Title: glutathione S-transferase kappa 1 (GSTK1), Equus caballus [ENSECAP00000020330]

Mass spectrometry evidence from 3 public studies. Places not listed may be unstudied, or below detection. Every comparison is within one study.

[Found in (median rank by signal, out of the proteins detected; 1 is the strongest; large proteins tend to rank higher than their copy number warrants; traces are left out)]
right ventricle | rank 600 of 4600 (1 study)
left ventricle | rank 780 of 3600 (2 studies, 640 to 910)
left atrium | rank 760 of 3100 (3 studies, 710 to 940)
right atrium | rank 940 of 3900 (2 studies, 810 to 1100)